**Ciliary rootlet coiled-coil, rootletin (CROCC) in Bos taurus**

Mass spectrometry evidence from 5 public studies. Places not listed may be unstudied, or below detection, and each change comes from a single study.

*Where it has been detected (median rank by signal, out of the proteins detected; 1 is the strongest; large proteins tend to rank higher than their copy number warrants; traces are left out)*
- arcuate nucleus [no. 1200 of 4300 (1 study)]
- testis [no. 1400 of 4400 (1 study)]
- anterior pituitary [no. 2300 of 3800 (1 study)]

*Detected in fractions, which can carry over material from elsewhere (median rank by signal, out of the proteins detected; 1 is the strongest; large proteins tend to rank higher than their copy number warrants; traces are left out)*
- oviduct, decellularized extracellular matrix [no. 250 of 2500 (1 study)]
- rod outer segments, membranes [no. 360 of 2900 (1 study)]

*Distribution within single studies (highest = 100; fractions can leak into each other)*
- oviduct decellularized extracellular matrix 100, ovarian cortex decellularized extracellular matrix 18, endometrium decellularized extracellular matrix 13, ovarian medulla decellularized extracellular matrix 10

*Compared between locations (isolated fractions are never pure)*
- Bos taurus decellularized extracellular matrix; endometrium vs oviduct: 7.6-fold lower (n=10)
- Bos taurus decellularized extracellular matrix; ovarian cortex vs ovarian medulla: 1.8-fold higher (n=10)